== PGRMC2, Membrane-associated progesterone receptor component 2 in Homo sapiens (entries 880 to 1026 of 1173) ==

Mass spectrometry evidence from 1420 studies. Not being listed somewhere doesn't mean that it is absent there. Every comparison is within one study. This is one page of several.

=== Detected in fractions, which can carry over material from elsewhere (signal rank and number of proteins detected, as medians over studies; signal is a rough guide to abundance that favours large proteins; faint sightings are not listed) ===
- U2OS cells, mitochondria-enriched membranes	no. 500 of 3900 (1 study)
- Caco-2 cells, membranes	no. 420 of 2600 (1 study)
- vascular smooth muscle cells, extracellular vesicles	no. 510 of 3900 (1 study)
- BEAS-2B cells, cytoplasm	no. 530 of 3800 (1 study)
- rhabdomyosarcoma cells, membranes	no. 600 of 4500 (1 study)
- lung, soluble fraction	no. 430 of 2300 (1 study)
- U2OS cells, mitochondrial membranes	no. 540 of 3600 (1 study)
- myeloma plasma cells, cell surface	no. 410 of 2000 (1 study)
- foreskin fibroblasts, cytoplasm	no. 690 of 5900 (1 study)
- HEK293F cells, microsomes	no. 550 of 3500 (1 study)
- fibroblasts, mitochondria	no. 470 of 2300 (1 study)
- PNT2 cells, membranes	no. 550 of 3000 (1 study)
- blood plasma, extracellular vesicles	no. 520 of 2700 (2 studies, 370 to 670)
- IMR-90 cells, insoluble fraction	no. 880 of 7300 (1 study)
- MCF7 cells, membrane and organelle fraction	no. 450 of 1800 (1 study)
- PC-3 cells, membranes	no. 720 of 4600 (1 study)
- T47D cells, mitochondria	no. 490 of 2100 (1 study)
- iPSC-derived cardiac fibroblast matrix, decellularized extracellular matrix	no. 830 of 5700 (1 study)
- cerebral cortex, microvessels	no. 880 of 6100 (1 study)
- fetal cortex cerebroids, soluble ECM fraction	no. 620 of 2800 (1 study)
- MDA-MB-231 cells, mitochondria	no. 540 of 2100 (1 study)
- breast adipose tissue, extracellular vesicles	no. 560 of 2300 (1 study)
- iPSC-derived astrocytes, extracellular vesicles (Homo sapiens with JC polyomavirus)	no. 720 of 3600 (1 study)
- virions (Human betaherpesvirus 5 with Homo sapiens)	no. 650 of 2800 (1 study)
- U2OS cells, nucleus	no. 680 of 3100 (1 study)
- liver, low-speed pellet	no. 760 of 3600 (1 study)
- iPSC-derived astrocytes, extracellular vesicles	no. 760 of 3600 (1 study)
- K562 cells, lysosomes	no. 780 of 3700 (1 study)
- HEK293T cells, lysosomes	no. 680 of 2700 (1 study)
- ascites, extracellular vesicles	no. 710 of 2900 (1 study)
- HEK293T cells, microsomes	no. 1100 of 6400 (1 study)
- hippocampus, RIPA buffer extract	no. 920 of 4200 (1 study)
- kidney organoids, cellular fraction	no. 930 of 4100 (1 study)
- HEK293 cells, nucleoplasm	no. 920 of 4000 (1 study)
- BLaER1 cells, chromatin	no. 1000 of 4800 (1 study)
- HEK293 cells, soluble fraction	no. 970 of 4200 (1 study)
- LNCaP cells, extracellular vesicles	no. 940 of 3800 (1 study)
- PC-3 cells, extracellular vesicles	no. 950 of 3600 (1 study)
- virions (Zaire ebolavirus with Homo sapiens)	no. 980 of 3300 (1 study)
- metastatic melanoma tissue, extracellular vesicles	no. 1300 of 6000 (1 study)
- HCT116 cells, membranes	no. 1100 of 3800 (1 study)
- HEK293F cells, cytoplasm	no. 1300 of 5700 (1 study)
- 16HBE14o- cells, microvesicles	no. 1100 of 3800 (1 study)
- LAPC-4 cells, extracellular vesicles	no. 1500 of 5600 (1 study)
- HCT116 cells, nucleus	no. 1400 of 4700 (1 study)
- LS1034 cells, culture medium	no. 1500 of 5700 (1 study)
- engineered vascular tissue, ECM-enriched extract (guanidine)	no. 1900 of 7800 (1 study)
- angular gyrus, sarkosyl-insoluble fraction	no. 2100 of 7500 (1 study)

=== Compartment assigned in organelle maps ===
- endoplasmic reticulum	Flp-In 293 cells, MRC-5 cells, fibroblasts, HFFF2 cells, liver, HEK293 cells, SGBS adipocytes, THP-1 cells, CFBE41o- cells, A549 cells

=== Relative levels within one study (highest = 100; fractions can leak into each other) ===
- kidney cancer cell lines 100, endometrium cancer cell lines 92, autonomic ganglia cancer cell lines 86, biliary tract cancer cell lines 83, down to haematopoietic and lymphoid cancer cell lines 40
- hCMEC/D3 cells crude membranes 100, hCMEC/D3 cells plasma membrane 76, HBMEC/ciB cells crude membranes 67, HBMEC/ciB cells plasma membrane 50
- BT-549 cells 100, HCC1569 cells 73, SK-BR-3 cells 67, HCC1187 cells 59, down to HCC70 cells 52
- HCC1419 cells 100, CAL-51 cells 75, MDA-MB-157 cells 72, T47D cells 72, down to SUM149PT cells 45
- hepatocytes 100, hepatic stellate cells 48, liver sinusoidal endothelial cells 15, Kupffer cells 14
- foreskin fibroblasts 100, embryoid bodies 47, induced pluripotent stem cells 43
- induced pluripotent stem cells 100, HT-29 cells 96, RKO cells 55
- HL-60 cells 100, SET-2 cells 51, ME-1 cells 49, ML-2 cells 41, down to SIG-M5 cells 14
- SH-4 cells 100, RPMI-7951 cells 79, SK-MEL-3 cells 66, SK-MEL-1 cells 64, down to A375 cells 24
- foreskin fibroblasts 100
- fractions of trophectoderm stem cells: nanovesicles 100, whole 25, extracellular vesicles 10
- SK-N-AS cells 100, HEK293T cells 59, CAL-33 cells 51, Jurkat cells 36
- adipocytes 100, white adipose tissue 79, stromal vascular fraction 36
- RPE1 cells 100, U2OS cells 92, HEK293T cells 87, HCT116 cells 52
- SNU-387 cells 100, HLE cells 88, SNU-182 cells 86, PH5CH hepatocytes 83, down to HuH-1 cells 31
- NCI-H1975 cells 100, SK-MEL-2 cells 89, K562 cells 87, LPS141 cells 80, down to NCI-H2030 cells 40
- SW1990 cells 100, AsPC-1 cells 53, HPAC cells 53, MIA PaCa-2 cells 41, down to Panc 10.05 cells 40
- PH5CH-LTm cells 100, PH5CM-LTb1 cells 95, SNU-387 cells 87, HLE cells 78, down to HuH-1 cells 27
- GIN31 cells membranes 100, astrocytes membranes 73, GIN28 cells membranes 57, GIN8 cells membranes 49
- CaOV3 cells 100, SK-OV-3 cells 80, JHOC-5 cells 45, NIH:OVCAR-3 cells 43, down to ES-2 cells 18
- fractions of neural stem cells: nucleus 100, whole 57, cytosol 30
- fractions of HEK293T cells: REEP5-positive ER membrane vesicles 100, microsomes 14, whole 6
- fractions of HEK293T cells: SEC61b-positive ER membrane vesicles 100, microsomes 18, whole 8
- fractions of MDA-MB-231 cells: motile vesicles 100, large extracellular vesicles 97, blebbisomes 80, small extracellular vesicles 7

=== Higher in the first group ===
- human 1BR3-hTERT immortalized fibroblasts | 6 Gy irradiation (48 h) vs untreated, in PBRM1 knockout cells | 1.6x (n=2)
- human ASC/TERT1 adipose-derived mesenchymal stem cells carrying an empty vector | osteogenic induction for 14 days vs growth medium (day 0), mock control cells | 2.1x (n=3)
- differentiated epithelial cells of human colon organoids grown in vitro vs stem cells of human colon organoids grown in vitro | differentiated cells vs stem cells | 1.6x (n=3)
- primary human coronary artery endothelial cells cultured for 7 days | 1% O2 vs 20% O2 for 7 days | 1.5x (n=5)
- 10-week cortical organoids differentiated from human induced pluripotent stem cells vs human induced pluripotent stem cells (UCLiOO017-A-1 line) | cortical organoids (BrainPhys medium) vs undifferentiated iPSCs | 1.7x (n=3)
- cultured human cells (FamC set) | Torin plus CK2 inhibitor vs Torin alone | 1.5x (n=4)
- cultured human cells (FamC set) | Torin plus ATR inhibitor vs Torin alone | 1.3x (n=4)
- cultured human cells | FBL knockdown vs scrambled control, 48 h | 1.4x (n=3)
- cultured human cells | STM METTL3 inhibitor vs DMSO | 1.4x (n=4)
- patient-derived GNS166 glioma stem cells | 5 µM DDI199 (48 h) vs untreated | 1.7x (n=3)
- patient-derived GNS166 glioma stem cells cultured as adherent neural stem cell cultures | 5 µM FRB44 vs untreated | 1.7x (n=4)
- patient-derived GNS166 glioma stem cells cultured as adherent neural stem cell cultures | 5 µM FRB56 vs untreated | 1.6x (n=4)
- human Flp-In T-REx HEK293 cells inducibly expressing V5-FLAG-tagged GCase or empty vector | E326K GCase overexpression vs empty vector | 1.7x (n=2)
- human Flp-In T-REx HEK293 cells inducibly expressing V5-FLAG-tagged GCase or empty vector | L444P GCase overexpression vs empty vector | 1.7x (n=2)
- human HEK293 wild-type cells | hypoxia (1% O2, 1 week) vs normoxia (21% O2) | 1.8x (n=3)
- human HEK293T cells | cysteine-free medium vs complete medium (24 h) | 1.6x (n=4)
- human induced pluripotent stem cells undergoing hepatogenic differentiation | day 12 of hepatogenic differentiation vs day 0 undifferentiated | 2.2x (n=4)
- human induced pluripotent stem cells undergoing hepatogenic differentiation | day 12 of HC3X differentiation vs day 0 undifferentiated | 2.2x (n=4)
- human induced pluripotent stem cells undergoing hepatogenic differentiation | day 20 of HC3X differentiation vs day 0 undifferentiated | 2.5x (n=4)
- human HMC3 microglial cells | narciclasine (24 h) vs DMSO | 1.5x (n=3)
- human HMC3 microglial cells | Torin2 (24 h) vs DMSO | 1.8x (n=3)
- human HT-1080 fibrosarcoma cells | RSL3 vs vehicle (DMSO) | 1.4x (n=3)
- human HT29 colorectal cancer cells | PHD2 and GSTP1 double knockout vs control | 1.6x (n=3)
- human hTERT RPE-1 retinal pigment epithelial cells | ionizing radiation-induced senescence vs proliferating cells | 2.3x (n=4)
- human imBMEP-A immortalized bone marrow erythroid progenitor cells | day 7 vs day 0 of differentiation | 2.2x (n=8)
- NP-40-insoluble fraction of human IMR90 lung fibroblasts | replicative senescent vs proliferative, both ATP-supplemented | 2.2x (n=4)
- proliferative early-passage human IMR90 lung fibroblasts | Inflachromene (5 days) vs untreated | 1.9x (n=3)
- proliferative early-passage human IMR90 lung fibroblasts | DMAG-17 (3 days) vs untreated | 1.7x (n=3)
- proliferative early-passage human IMR90 lung fibroblasts | serum starvation (0.01% FBS, 1 day) vs complete medium | 1.5x (n=3)
- induced hepatocytes differentiated from human iPSCs in culture vs human induced pluripotent stem cells | induced hepatocytes vs iPSCs, both control | 1.9x (n=5)
- day-12 induced neurons derived from human H9 embryonic stem cells | FAM134A/B/C triple knockout vs wild type | 1.3x (n=3)
- human H9 embryonic stem cell-derived induced neurons at day 20 of differentiation | ATG12 knockout vs wild type | 1.4x (n=4)
- human iPSC-derived cardiomyocytes | day 60 vs day 5 of maturation, wild type | 2.9x (n=3)
- human induced pluripotent stem cells differentiated into keratinocytes in culture | day 17 of differentiation vs day 0 | 1.8x (n=5)
- human KOLF2.1J iPSCs differentiated into neurons in culture | day 7 of neuronal differentiation vs undifferentiated iPSCs | 1.6x (n=5)
- human KOLF2.1J iPSCs differentiated into neurons in culture | day 28 of neuronal differentiation vs undifferentiated iPSCs | 1.6x (n=5)
- human NGN3-inducible iPSC-derived neurons (NGN3m line) differentiated in culture | day 5 vs day 0 of doxycycline-induced NGN3 differentiation | 1.8x (n=3)
- human NGN3-inducible iPSC-derived neurons (NGN3m line) differentiated in culture | day 5 vs day 3 of doxycycline-induced NGN3 differentiation | 1.5x (n=3)
- human Ff-I01 iPSCs differentiated into hepatocyte-like cells in 2D culture | day 4 of differentiation vs day 0 iPSCs | 2.5x (n=2)
- human Ff-I01 iPSCs differentiated into hepatocyte-like cells in 2D culture | day 7 of differentiation vs day 0 iPSCs | 3.5x (n=3)
- human Ff-I01 iPSCs differentiated into hepatocyte-like cells in 2D culture | day 9 of differentiation vs day 0 iPSCs | 3.5x (n=3)
- human Ff-I01 iPSCs differentiated into hepatocyte-like cells in 2D culture | day 11 of differentiation vs day 0 iPSCs | 4.3x (n=3); this study has 3 more such comparisons
- human jejunal enteroids derived from adult stem cells | basal-out suspension culture vs Matrigel culture, both in differentiation medium for 6 days | 1.7x (n=4)
- human jejunal enteroids derived from adult stem cells | apical-out suspension culture vs Matrigel culture, both in differentiation medium for 6 days | 3.5x (n=4)
- lysosomes isolated by Lyso-IP from human K562 CRISPRi cells (total lysosomal extract) | ATP6V1E1 knockdown vs non-targeting control | 1.3x (n=3)
- human KGN granulosa tumor cells | 50 µM forskolin (24 h) vs ethanol solvent control | 1.6x (n=3)
- human LNCaP prostate cancer cells grown as 3D organoids in matrix | bicalutamide-resistant vs parental | 1.5x (n=4)
- human LNCaP prostate cancer cells grown as 3D organoids in matrix | apalutamide-resistant vs parental | 2.1x (n=4)
- human LNCaP cells | compound T (48 h) vs DMSO | 1.8x (n=3)
- human MCF10A cells | TGF-β1 (10 days) vs untreated | 1.6x (n=2)
- human MCF-7 breast cancer cells FACS-sorted from 3D spheroids | co-culture with neural progenitor cells vs spheroids alone | 1.4x (n=4)
- human MCF7 breast cancer cells | STARD7 shRNA knockdown vs control shRNA | 1.6x (n=3)
- human MCF7 breast cancer cells | tamoxifen-resistant (TAMR) vs parental, both serum-starved and unstimulated | 1.7x (n=3)
- human MCF7 breast cancer cells | long-term estrogen-deprived (LTED) cells in their own estrogen-free medium vs parental cells in normal medium | 1.5x (n=3)
- human MDA-MB-231 breast cancer cells | palbociclib (7 days) vs DMSO, in serum-containing medium | 1.8x (n=2)
- human MDA-MB-231 breast cancer cells | palbociclib (7 days) vs DMSO, serum-free medium for the last 24 h | 1.7x (n=3)
- WHO grade I meningioma tumour tissue from patients | formalin-fixed paraffin-embedded vs fresh frozen preservation | 1.9x (n=8)
- hSYN1::dTomato-positive cells FACS-sorted from telencephalic organoids grown from human H9 dual reporter stem cells | day 120 vs day 40 in hSYN1::dTomato+ neurons | 1.4x (n=3)
- human OMM2.5 uveal melanoma cells expressing Cas9 with a doxycycline-inducible CDS2 sgRNA | doxycycline-induced CDS2 knockout vs DMSO vehicle | 1.5x (n=3)
- human PANC-1 pancreatic carcinoma cells | vvDD-IL2 vaccinia virus infection vs mock | 1.4x (n=4)
- human pancreatic ductal adenocarcinoma cells | JWJ-01-306 (5 days) vs DMSO | 1.6x (n=3)
- pancreatic cells differentiated in vitro from human embryonic stem cell line HUES8 | day 59 duct-like organoids vs day 13 pancreatic progenitors | 2.1x (n=3)
- human PaTu-8902 pancreatic cancer cells | 5 uM brequinar (7 days) vs DMSO | 1.4x (n=3)
- human PC-3 prostate cancer cells | long-term zinc treatment vs untreated | 1.6x (n=3)
- human PC3 cells | compound T (48 h) vs DMSO | 1.6x (n=3)
- erythrocyte membrane vesicles extruded from ghosts of human donor erythrocytes | blood frozen at -80 °C for 21 days vs fresh, extruded vesicles | 1.8x (n=3)
- human ReNcell neural stem cells differentiated into neurons | day 8 vs day 0 of neuronal induction, 3D culture | 1.5x (n=2)
- human ReNcell neural stem cells differentiated into neurons | day 18 vs day 0 of neuronal induction, 3D culture | 1.5x (n=2)
- human RPE1 cells arrested in G1 with palbociclib | palbociclib 6 days vs 2 days | 1.3x (n=3)
- in vitro differentiated human SGBS adipocytes | rosiglitazone vs DMSO (8 days) | 1.5x (n=3)
- in vitro differentiated human SGBS adipocytes | 10 µM TBBPA vs DMSO (8 days) | 1.8x (n=4)
- in vitro differentiated human SGBS adipocytes | 10 µM TBBPS vs DMSO (8 days) | 1.8x (n=4)
- human SH-SY5Y neuroblastoma cells | differentiated vs undifferentiated, wild type | 1.6x (n=3)
- human SH-SY5Y neuroblastoma cells | retinoic acid in 10% FBS for 6 days vs undifferentiated | 2.3x (n=3)